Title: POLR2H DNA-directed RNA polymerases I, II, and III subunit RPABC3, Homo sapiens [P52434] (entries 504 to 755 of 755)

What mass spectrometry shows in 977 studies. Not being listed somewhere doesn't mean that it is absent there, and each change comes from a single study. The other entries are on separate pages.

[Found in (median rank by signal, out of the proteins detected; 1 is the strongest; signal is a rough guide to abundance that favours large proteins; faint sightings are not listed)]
  skin; #2700 of 4700 (1 study)
  induced neurons; #3500 of 7600 (3 studies, 1800 to 4900)
  A549 cells (Homo sapiens with Simian adenovirus Y25 with Severe acute respiratory syndrome coronavirus 2); #3200 of 6400 (1 study)
  urothelial tumoroids; #2500 of 3800 (1 study)
  kidney cortex; #3200 of 6200 (1 study)
  mesenchymal stem cells; #3200 of 6300 (3 studies, 1700 to 3400)
  mature monocyte-derived dendritic cells; #2500 of 3800 (1 study)
  olfactory mucosa; #2300 of 3300 (1 study)
  myocardium; #3100 of 6000 (1 study)
  KURAMOCHI cells; #2900 of 5100 (1 study)
  astrocytes (Homo sapiens with Human immunodeficiency virus 1 with Severe acute respiratory syndrome coronavirus 2); #3000 of 5600 (1 study)
  head and neck squamous cell carcinoma tumor; #3900 of 9200 (1 study)
  Ewing sarcoma xenograft tumors (Homo sapiens with Mus musculus); #3000 of 5600 (1 study)
  cultured breast cell line; #3400 of 6900 (1 study)
  kidney tubular epithelial cells; #3900 of 9200 (1 study)
  exocrine pancreas parenchyma; #3100 of 5900 (1 study)
  brain organoids (Homo sapiens with Oropouche virus); #3000 of 5200 (1 study)
  NCI-H1568 cells; #3500 of 7200 (1 study)
  T-ALL cells; #3600 of 7500 (1 study)
  NCI-H292 cells; #3200 of 6000 (1 study)
  NCI-H929 cells; #3800 of 8500 (1 study)
  T2 cells; #2800 of 4700 (1 study)
  intestinal organoid monolayers (Homo sapiens with microbial community); #3300 of 6300 (1 study)
  pancreatic stroma; #3000 of 5300 (1 study)
  GSC456 glioblastoma stem cells; #3500 of 7000 (1 study)
  synovial membrane; #3500 of 7000 (1 study)
  coronary artery smooth muscle cells; #2600 of 3800 (1 study)
  brain; #3000 of 5100 (3 studies, 2400 to 3200)
  urinary bladder; #2900 of 4600 (1 study)
  liver endothelial cells; #3900 of 8400 (1 study)
  colorectal adenoma; #3100 of 5200 (2 studies, 2600 to 3500)
  pleura; #3200 of 5500 (1 study)
  Burkitt lymphoma tumor; #3000 of 4900 (1 study)
  KGN cells; #2700 of 4100 (3 studies, 970 to 2900)
  pericytes; #3500 of 6500 (1 study)
  luminal progenitor cells; #3300 of 5800 (1 study)
  astrocytes; #3200 of 5600 (1 study)
  stem cell-derived islets; #3000 of 4700 (1 study)
  lung endothelial cells; #4000 of 8500 (1 study)
  RPTEC/TERT1 cells; #2700 of 4000 (1 study)
  thyroid gland; #2700 of 4000 (1 study)
  pericytes (Homo sapiens with Human immunodeficiency virus 1 with Severe acute respiratory syndrome coronavirus 2); #3500 of 6500 (1 study)
  astrocytes (Homo sapiens with Severe acute respiratory syndrome coronavirus 2); #3300 of 5600 (1 study)
  giant cell tumor of bone cells; #3700 of 7000 (1 study)
  cancer cell lines; #3600 of 6900 (2 studies, 3500 to 3700)
  pancreatic neuroendocrine neoplasm; #3700 of 7000 (1 study)
  cardiac fibroblasts; #2800 of 3900 (1 study)
  K029A cells; #3600 of 6600 (1 study)
  testis; #3300 of 5700 (1 study)
  liver; #3100 of 4900 (5 studies, 2400 to 5200)
  pancreatic islets; #3400 of 5800 (2 studies, 2800 to 3900)
  left ventricle; #3600 of 6700 (2 studies, 2900 to 4400)
  HFFF2 cells (Homo sapiens with Human betaherpesvirus 5); #3700 of 6800 (1 study)
  iPSC-derived macrophages; #4300 of 9100 (1 study)
  temporal artery; #2900 of 4200 (1 study)
  kidney endothelial cells; #4200 of 8500 (1 study)
  CD4+ CAR-T cells; #3200 of 5100 (1 study)
  MEL202 R625G-DEG cells; #4000 of 7900 (1 study)
  pericytes (Homo sapiens with Severe acute respiratory syndrome coronavirus 2); #3700 of 6500 (1 study)
  endothelial colony forming cells; #4100 of 8300 (1 study)
  blood outgrowth endothelial cells; #4200 of 8300 (1 study)
  osteosarcoma cells; #3900 of 7100 (1 study)
  white matter; #3900 of 6900 (1 study)
  dermal lymphatic endothelial cells; #3200 of 4600 (1 study)
  skull; #3400 of 5100 (1 study)
  liver spheroids; #3600 of 5900 (1 study)
  hESC-derived organoids; #4000 of 7200 (1 study)
  urothelial cells (Homo sapiens with BK polyomavirus); #4200 of 7500 (1 study)
  CD8+ CAR-T cells; #3900 of 6400 (1 study)
  iPSC-derived neural cells; #4400 of 8300 (1 study)
  choroid plexus organoids; #3900 of 6300 (1 study)
  vertebra; #3700 of 5700 (1 study)
  kidney; #3900 of 6400 (1 study)
  kidney tubulointerstitium; #4100 of 6800 (1 study)
  urothelial cells; #4300 of 7500 (1 study)
  anterior lens capsule; #3700 of 5500 (1 study)
  aortic smooth muscle cells; #3600 of 5300 (1 study)
  HaCaT cells (Homo sapiens with Human alphaherpesvirus 1); #4100 of 6600 (1 study)
  prefrontal cortex; #4700 of 8500 (1 study)
  bone marrow mesenchymal stem cells; #4200 of 7100 (1 study)
  proximal tubular epithelial cells; #4000 of 6400 (1 study)
  OCI-Ly1 cells; #4500 of 7900 (1 study)
  renal proximal tubular epithelial cells (Homo sapiens with BK polyomavirus); #4500 of 7500 (1 study)
  iPSC-derived retinal pigment epithelium; #4500 of 7600 (1 study)
  TIG-3 cells; #4300 of 6700 (1 study)
  glioblastoma cells; #4300 of 6800 (4 studies, 1900 to 5300)
  breast; #4200 of 6600 (2 studies, 3800 to 4700)
  pancreas; #4200 of 6300 (2 studies, 4100 to 4200)
  MD55A3 cells; #4600 of 7700 (1 study)
  LNCaP AI cells; #4300 of 6700 (1 study)
  renal proximal tubular epithelial cells; #4700 of 7500 (1 study)
  JJN-3 cells; #5000 of 8400 (1 study)
  iPSC-derived astrocytes (Homo sapiens with JC polyomavirus); #4800 of 7600 (1 study)
  valve interstitial cells; #4800 of 7600 (1 study)
  thoracic aorta; #4700 of 6800 (1 study)
  fibroblasts (Homo sapiens with Murine respirovirus); #4900 of 7300 (1 study)

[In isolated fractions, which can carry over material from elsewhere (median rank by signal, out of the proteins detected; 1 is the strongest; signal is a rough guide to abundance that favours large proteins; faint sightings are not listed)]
  SW480 cells, culture medium; #360 of 5100 (1 study)
  THP-1 cells, culture medium; #330 of 2000 (1 study)
  HEK293 cells, Sarkosyl-soluble fraction; #440 of 3300 (1 study)
  HEK293F cells, cytosol; #420 of 2900 (1 study)
  HEK293 cells, chromatin; #580 of 4500 (1 study)
  BEAS-2B cells, nucleus; #560 of 3600 (1 study)
  HAP1 cells, nucleus; #300 of 1000 (1 study)
  neuroblastoma xenograft, plasma membrane; #650 of 4500 (1 study)
  LS1034 cells, culture medium; #770 of 5700 (1 study)
  MDA-MB-231 cells, nucleus; #770 of 4600 (1 study)
  KBM-7 cells, chromatin; #660 of 3200 (1 study)
  HEK293F cells, nucleus; #850 of 5100 (1 study)
  IMR-90 cells, soluble fraction; #1000 of 7100 (1 study)
  MDA-MB-231 cells, cytosol; #800 of 4200 (1 study)
  foreskin fibroblasts, nucleus; #820 of 4500 (1 study)
  U2OS cells, chromatin; #780 of 3600 (2 studies, 680 to 870)
  U2OS cells, microtubule-enriched residue; #690 of 2800 (1 study)
  Jurkat cells, extracellular vesicles; #910 of 4600 (1 study)
  IMR-90 cells, insoluble fraction; #1400 of 7300 (1 study)
  16HBE14o- cells, microvesicles; #1000 of 3800 (1 study)
  HEK293 cells, nucleoplasm; #1100 of 4000 (1 study)
  HEK293T cells, microsomes; #1300 of 5600 (1 study)
  HEK293F cells, cytoplasm; #1400 of 5700 (1 study)
  BEAS-2B cells, cytoplasm; #1100 of 3800 (1 study)
  BLaER1 cells, chromatin; #1400 of 4800 (1 study)

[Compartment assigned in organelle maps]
  nucleus; MRC-5 cells, fibroblasts, U2OS cells, liver, HEK293 cells, SGBS adipocytes, SGBS preadipocytes, iNeurons, HCT116 cells

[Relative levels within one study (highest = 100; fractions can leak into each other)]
  endometrium cancer cell lines 100, bone cancer cell lines 85, autonomic ganglia cancer cell lines 85, soft tissue cancer cell lines 84, down to thyroid cancer cells 37
  T47D cells 100, CAL-51 cells 64, HCC1419 cells 64, HCC38 cells 62, down to SUM149PT cells 55
  induced pluripotent stem cells 100, neural progenitor cells 45, cortical neurons 32
  RKO cells 100, induced pluripotent stem cells 49, HT-29 cells 30
  HL-60 cells 100, SD-1 cells 68, KG-1 cells 57, PLB-985 cells 56, down to SKM-1 cells 38
  COR-L24 cells 100, KYSE-270 cells 70, TT cells 62, SU.86.86 cells 37
  induced pluripotent stem cells 100, iPSC-derived endothelial cells 24, HUVEC 23
  HCT116 cells 100, HEK293T cells 85, U2OS cells 79, RPE1 cells 57
  PLC/PRF/5 cells 100, Hep3B cells 88, HuH-1 cells 84, PH5CH hepatocytes 80, down to SNU-182 cells 47
  SK-MEL-2 cells 100, A431 cells 91, SK-MEL-147 cells 88, Jurkat cells 86, down to K562 cells 44
  SW1990 cells 100, MIA PaCa-2 cells 93, PANC-1 cells 46, AsPC-1 cells 26, down to HPAC cells 17
  PLC/PRF/5 cells 100, PH5CM-LTb1 cells 96, Hep3B cells 88, HuH-1 cells 85, down to SNU-182 cells 47
  IGROV1 cells 100, CaOV3 cells 93, A2780 cells 87, ES-2 cells 85, down to SK-OV-3 cells 41
  fractions of HEK293T cells: microsomes 100, whole 85, REEP5-positive ER membrane vesicles 54
  fractions of HEK293T cells: microsomes 100, whole 100, SEC61b-positive ER membrane vesicles 49

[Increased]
  thalidomide-degrader-resistant vs parental — human A1847 ovarian cancer cells — 5.5x (n=4)
  DZNep vs vehicle, SARS-CoV infected — human A549-ACE2 cells — 1.7x (n=4)
  EBV infection (2 days) vs uninfected — primary B cells isolated from human peripheral blood and cultured — 1.3x (n=3)
  EBV infection (4 days) vs uninfected — primary B cells isolated from human peripheral blood and cultured — 1.4x (n=3)
  24 h after induction vs uninduced, both DMSO vehicle — chromatin fraction of human BLaER1 cells — 1.6x (n=3)
  cortical organoids (BrainPhys medium) vs undifferentiated iPSCs — 10-week cortical organoids differentiated from human induced pluripotent stem cells vs human induced pluripotent stem cells (UCLiOO017-A-1 line) — 2x (n=3)
  5 µM FRB44 vs untreated — patient-derived GNS166 glioma stem cells cultured as adherent neural stem cell cultures — 2.6x (n=4)
  5 µM FRB56 vs untreated — patient-derived GNS166 glioma stem cells cultured as adherent neural stem cell cultures — 3.1x (n=4)
  MG132 vs DMSO in cysteine-free medium — human HEK293T cells — 2.1x (n=4)
  poliovirus (3 h) vs mock — polysomes isolated from human Huh7 cells — 5.9x (n=3)
  hydrogen peroxide (2 h, lysed 24 h later) vs untreated — proliferative early-passage human IMR90 lung fibroblasts — 1.6x (n=3)
  iPSC 201B7 vs parental dermal fibroblasts — human induced pluripotent stem cells 201B7 vs human dermal fibroblasts HDF1388 in culture — 2.8x (n=3)
  day 3 vs day 0 of doxycycline-induced NGN3 differentiation — human NGN3-inducible iPSC-derived neurons (NGN3m line) differentiated in culture — 2.5x (n=3)
  imatinib-resistant ImR vs parental K562, both drug-free — human K562 chronic myeloid leukemia cells and their imatinib-resistant derivative ImR — 1.9x (n=4)
  hepatocellular carcinoma tumor vs adjacent non-tumor tissue — liver tissue from patients with hepatocellular carcinoma — 1.7x (n=124)
  lung tumor vs normal tumor-adjacent tissue — lung tissue of non-small cell lung cancer patients — 1.9x (n=25)
  formalin-fixed paraffin-embedded vs fresh frozen preservation — WHO grade I meningioma tumour tissue from patients — 2.6x (n=8)
  acinar cell carcinoma vs normal — formalin-fixed paraffin-embedded pancreas tissue from people — 2.3x (n=9)
  pancreatoblastoma vs normal — formalin-fixed paraffin-embedded pancreas tissue from people — 3.5x (n=9)
  pancreatic ductal adenocarcinoma vs normal — formalin-fixed paraffin-embedded pancreas tissue from people — 1.5x (n=9)
  chronic vs acute stimulation at day 8 — in vitro stimulated primary human T cells — 1.7x (n=3)
  H2O2 (20 min) vs untreated — chromatin fraction of human U2OS cells — 1.7x (n=4)
  H2O2 (60 min) vs untreated — chromatin fraction of human U2OS cells — 1.5x (n=4)
  TNF plus Smac mimetic plus IDN-6556 (7 h) vs untreated — culture supernatant of human U937 cells — 3x (n=4)

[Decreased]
  term vs second trimester gestation — extracellular vesicles isolated from human amniotic fluid — 4.4x (n=6)
  day 70 vs day 0 of differentiation — human cerebral organoids derived from stem cells — 1.6x (n=4)
  day 120 vs day 0 of differentiation — human cerebral organoids derived from stem cells — 1.6x (n=4)
  embryoid bodies vs iPSCs — embryoid bodies differentiated from human hi12 iPSCs vs human hi12 induced pluripotent stem cells — 1.4x (n=3)
  YRDC knockdown vs control knockdown, both in high threonine medium — human GSC456 glioblastoma stem cells — 1.4x (n=4)
  day 11 vs day 7 of culture — human hematopoietic stem cells cultured ex vivo — 2.2x (n=4)
  day 12 of hepatogenic differentiation vs day 0 undifferentiated — human induced pluripotent stem cells undergoing hepatogenic differentiation — 1.7x (n=4)
  day 12 of HC3X differentiation vs day 0 undifferentiated — human induced pluripotent stem cells undergoing hepatogenic differentiation — 2.1x (n=4)
  day 20 of HC3X differentiation vs day 0 undifferentiated — human induced pluripotent stem cells undergoing hepatogenic differentiation — 2.7x (n=4)
  50 µM mitragynine (24 h) vs DMSO vehicle — human HT-29 colorectal adenocarcinoma cells — 2.1x (n=5)
  day 7 vs day 0 of differentiation — human imBMEP-A immortalized bone marrow erythroid progenitor cells — 4.2x (n=8)
  induced hepatocytes vs iPSCs, both control — induced hepatocytes differentiated from human iPSCs in culture vs human induced pluripotent stem cells — 2.1x (n=5)
  Ngn2-induced neurons (18 days) vs hiPSCs — human hiPSC-derived Ngn2-induced neurons vs human hiPSCs — 3.4x (n=2)
  day 6 vs day 0 of neuronal differentiation — H9 human embryonic stem cells differentiating into induced neurons by NGN2 induction — 1.7x (n=2)
  day 8 vs day 0 of neuronal differentiation — H9 human embryonic stem cells differentiating into induced neurons by NGN2 induction — 1.7x (n=2)
  day 10 vs day 0 of neuronal differentiation — H9 human embryonic stem cells differentiating into induced neurons by NGN2 induction — 1.7x (n=2)
  day 12 vs day 0 of neuronal differentiation — H9 human embryonic stem cells differentiating into induced neurons by NGN2 induction — 1.7x (n=2)
  9 days of differentiation vs undifferentiated iPSCs — human iPSC-derived NGN2-induced glial-free excitatory neurons (igNeurons) differentiated from iPSCs — 1.9x (n=3)
  day 15 vs day 9 of differentiation — human iPSC-derived NGN2-induced glial-free excitatory neurons (igNeurons) differentiated from iPSCs — 2.3x (n=3)
  day 40 neurons vs undifferentiated iPSCs — human iPSC-derived NGN2-induced glial-free excitatory neurons (igNeurons) differentiated from iPSCs — 2.9x (n=3)
  day 7 of neuronal induction vs undifferentiated iPSCs — human iPSC-derived cells carrying doxycycline-inducible NGN2, cultured feeder-free — 2.3x (n=3)
  day 14 of neuronal induction vs undifferentiated iPSCs — human iPSC-derived cells carrying doxycycline-inducible NGN2, cultured feeder-free — 2.7x (n=3)
  day 60 vs day 5 of maturation, wild type — human iPSC-derived cardiomyocytes — 3x (n=3)
  day 60 vs day 5 of maturation, cTnC D65A mutant — human iPSC-derived cardiomyocytes — 3.1x (n=3)
  iPSC-derived endothelial cells (day 21) vs undifferentiated iPSCs — human iPSC-derived endothelial cells vs human induced pluripotent stem cells — 3.8x (n=3)
  day 17 of differentiation vs day 0 — human induced pluripotent stem cells differentiated into keratinocytes in culture — 1.9x (n=5)
  day 28 of neuronal differentiation vs undifferentiated iPSCs — human KOLF2.1J iPSCs differentiated into neurons in culture — 1.5x (n=5)
  day 5 vs day 3 of doxycycline-induced NGN3 differentiation — human NGN3-inducible iPSC-derived neurons (NGN3m line) differentiated in culture — 2x (n=3)
  day 4 of differentiation vs day 0 iPSCs — human Ff-I01 iPSCs differentiated into hepatocyte-like cells in 2D culture — 1.4x (n=2)
  day 7 of differentiation vs day 0 iPSCs — human Ff-I01 iPSCs differentiated into hepatocyte-like cells in 2D culture — 1.6x (n=3)
  day 9 of differentiation vs day 0 iPSCs — human Ff-I01 iPSCs differentiated into hepatocyte-like cells in 2D culture — 1.7x (n=3)
  day 11 of differentiation vs day 0 iPSCs — human Ff-I01 iPSCs differentiated into hepatocyte-like cells in 2D culture — 1.8x (n=3); this study has 3 more such comparisons
  10 nM R1881 vs ethanol vehicle — human LNCaP cells grown in charcoal-stripped serum medium — 1.7x (n=3)
  M1 macrophages vs monocytes — monocyte-derived myeloid cells from healthy human blood donors vs monocytes from healthy human blood donors — 2.1x (n=3)
  M2 macrophages vs monocytes — monocyte-derived myeloid cells from healthy human blood donors vs monocytes from healthy human blood donors — 2.1x (n=3)
  palbociclib (7 days) vs DMSO, in serum-containing medium — human MDA-MB-231 breast cancer cells — 1.6x (n=2)
  palbociclib (7 days) vs DMSO, serum-free medium for the last 24 h — human MDA-MB-231 breast cancer cells — 1.6x (n=3)
  radioresistant vs parental (radiosensitive) — human MDA-MB-231 triple-negative breast cancer cells — 2.2x (n=3)
  neural progenitor cells vs pluripotent stem cells — neural progenitor cells differentiated from human induced pluripotent stem cells vs human induced pluripotent stem cells — 2.2x (n=6)
  500 nM brequinar (7 days) vs DMSO — human PaTu-8902 pancreatic cancer cells — 1.6x (n=3)
  5 uM brequinar (7 days) vs DMSO — human PaTu-8902 pancreatic cancer cells — 1.6x (n=3)
  day 3 vs day 0 of neuronal induction, 2D culture — human ReNcell neural stem cells differentiated into neurons — 1.9x (n=2)
  day 8 vs day 0 of neuronal induction, 2D culture — human ReNcell neural stem cells differentiated into neurons — 2.3x (n=2)
  day 18 vs day 0 of neuronal induction, 2D culture — human ReNcell neural stem cells differentiated into neurons — 2.5x (n=2)
  day 3 vs day 0 of neuronal induction, 3D culture — human ReNcell neural stem cells differentiated into neurons — 1.5x (n=2); this study has 2 more such comparisons
  differentiated vs undifferentiated, wild type — human SH-SY5Y neuroblastoma cells — 1.6x (n=3)

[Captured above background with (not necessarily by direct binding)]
  GFP-RPB1 pull-down vs blocked beads, UV-irradiated wild-type cells — GFP-Trap pull-downs from human cells expressing GFP-RPB1 — 33x (n=4)
  GFP-ELOF1 pull-down vs GFP alone, untreated — GFP pull-downs from chromatin-enriched fractions of human cells — quantified only in ELOF1 (n=4)
  GFP-ELOF1 pull-down vs GFP alone, after UV — GFP pull-downs from chromatin-enriched fractions of human cells — quantified only in ELOF1 UV (n=4)
  mutant GFP-ELOF1 pull-down vs GFP alone, after UV — GFP pull-downs from chromatin-enriched fractions of human cells — quantified only in ELOF1 mutant UV (n=4)
  DHX15 pull-down vs control IgG — immunoprecipitates from cultured human cells carrying a control Renilla sgRNA — 3.3x (n=3)
  SpCas9-Flag pull-down vs negative control pull-down — anti-FLAG pull-downs from human DU145 cells — 4.3x (n=3)
  BirA*-GR pull-down vs BirA* alone, both vehicle-treated — BioID streptavidin pull-downs of BirA*-GR from human Flp-In T-REx 293 cells vs streptavidin pull-downs of BirA* control from human Flp-In T-REx 293 cells — 3.3x (n=2)
  PIH1D1 BioID vs EGFP BioID, with FBS — streptavidin pull-downs of BioID-labelled proteins from human Flp-In T-REx 293 cells — 6.9x (n=3)
  PIH1D1 BioID vs EGFP BioID, starvation — streptavidin pull-downs of BioID-labelled proteins from human Flp-In T-REx 293 cells — 7.3x (n=3)
  RPAP3 BioID vs EGFP BioID, with FBS — streptavidin pull-downs of BioID-labelled proteins from human Flp-In T-REx 293 cells — 3.4x (n=3)
  RPAP3 BioID vs EGFP BioID, starvation — streptavidin pull-downs of BioID-labelled proteins from human Flp-In T-REx 293 cells — 2.7x (n=3); this study has 2 more such comparisons
  RNA pol I (RP4194) immunoprecipitation vs normal IgG control — anti-RNA polymerase I (RP4194) immunoprecipitates from nucleoli of human HCT116 cells — 130x (n=4)
  PP1alpha pull-down vs GFP alone — Strep-Tactin pull-downs from human HEK293 Flp-In T-REx cells stably expressing Strep-HA tagged bait proteins — 9.6x (n=3)
  INTS10 pull-down vs GFP control — tandem affinity purifications from human HEK Flp-In cells — quantified only in INTS10 bait (n=4)
  3xFLAG-DIDO3 pull-down vs empty vector — anti-FLAG pull-downs from human HEK293T cells transiently transfected with 3xFLAG constructs — quantified only in DIDO3 (n=3)
  3xFLAG-DIDO3 ΔN pull-down vs empty vector — anti-FLAG pull-downs from human HEK293T cells transiently transfected with 3xFLAG constructs — quantified only in DIDO3 ΔN (n=3)
  G4PID pull-down vs miniTurbo alone — streptavidin pull-downs from human HEK293T cells expressing miniTurbo — 4.2x (n=3)
  Flag-p62 pull-down vs empty vector pull-down — anti-Flag pull-downs from human HEK293T cells — 9.5x (n=3)
  VPS72 antibody IP vs GFP antibody IP — native mononucleosome chromatin immunoprecipitates from human HEK293T cells — 5x (n=2)
  double-stranded DNA oligomer 033 pull-down vs beads only — lysates of interferon-treated, differentiated HBV-replicating HepG2H1.3 cells, pulled down with streptavidin beads — 210x (n=4)
  double-stranded DNA oligomer 034 pull-down vs beads only — lysates of interferon-treated, differentiated HBV-replicating HepG2H1.3 cells, pulled down with streptavidin beads — 8.1x (n=4)
  anti-GATA4 pull-down from wild-type vs GATA4-knockout cells — anti-GATA4 pull-downs from nuclear extracts of human iPSC-derived cardiac progenitors — 3.3x (n=3)
  EV RNA-tagged pull-down vs control, 5 h co-incubation — RNA-binding protein pull-downs from human Jurkat T cells co-incubated with EVs from RBE cells — 4.1x (n=3)
  SRSF7-GFP pull-down vs GFP alone, both with DMSO-free untreated cells — anti-GFP pull-downs from human MDA-MB-231 cells expressing SRSF7-GFP vs anti-GFP pull-downs from human MDA-MB-231 cells expressing GFP — 3.3x (n=4)
  GFP-LEO1 pull-down vs blocked beads, UV-irradiated cells — GFP-Trap pull-downs from human RPE1-hTERT cells expressing GFP-LEO1 — 12x (n=4)
  double-stranded ISD vs single-stranded ISD DNA — nucleic acid affinity pull-downs from lysates of human THP-1 cells — 34x (n=3)
  vIRF1 AAA mutant pull-down vs GFP pull-down — anti-Strep pull-downs from KSHV-infected human TREx-BCBL1-RTA cells expressing strep-tagged proteins — quantified only in vIRF1 AAA (n=2)
  GFP-CSB pull-down vs GFP-NLS alone — anti-GFP pull-downs from the chromatin-enriched fraction of human U2OS cells expressing GFP-tagged proteins — 7.1x (n=3)
  HA-RPB3 pull-down vs untagged control pull-down — anti-HA pull-downs of the chromatin fraction from human U2OS SPT6-AID cells — quantified only in HA-RPB3 control (n=3)
  GFP-VPS4a pull-down vs GFP control pull-down — anti-GFP pull-downs from human U2OS cells — 3.6x (n=3)
  MCL1 pull-down vs control IgG, in HUWE1 siRNA cells — immunoprecipitates from human U2OS cells — quantified only in MCL1 IP, HUWE1 knockdown (n=3)

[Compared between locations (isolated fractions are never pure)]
  blood outgrowth endothelial cells vs umbilical vein endothelial cells, both untreated — Homo sapiens — 1.7x lower (n=3)
  nucleus vs cytosol, resting cells — Homo sapiens CD4+ T cells — 3.1x higher (n=3)
  nucleus vs cytoplasm in mock-infected cells — Homo sapiens cultured cells — 8.7x higher (n=4)
  fibroblasts vs iPSCs — Homo sapiens — 1.6x lower (n=3)
  foreskin fibroblasts vs H9 embryonic stem cells — Homo sapiens — 1.7x lower (n=3)
  foreskin fibroblasts vs HS980 embryonic stem cells — Homo sapiens — 1.7x lower (n=3)
  nuclear vs cytoplasmic fraction, mock-infected — Homo sapiens foreskin fibroblasts — 6.6x higher (n=3)
  nuclear fraction vs cytoplasmic fraction — Homo sapiens HEK293F cells — 2.2x higher (n=4)
  HepG2 cells vs PH5CH hepatocytes — Homo sapiens — 1.5x lower (n=3)
  HUVECs vs iPSCs — Homo sapiens — 4.4x lower (n=3)
  KURAMOCHI vs NIHOVCAR3 cells — Homo sapiens — 1.7x lower (n=6)
  KURAMOCHI vs CAOV3 cells — Homo sapiens — 1.9x lower (n=6)
  CD44-negative GLAST-negative oligodendrocyte-like cells vs CD44-positive GLAST-positive astrocyte-like cells — sorted cells of the IDH1-mutant astrocytoma-derived line LGG275 after growth factor withdrawal — 1.5x higher (n=3)
  RKO cells vs iPSCs — Homo sapiens — 2x higher (n=3)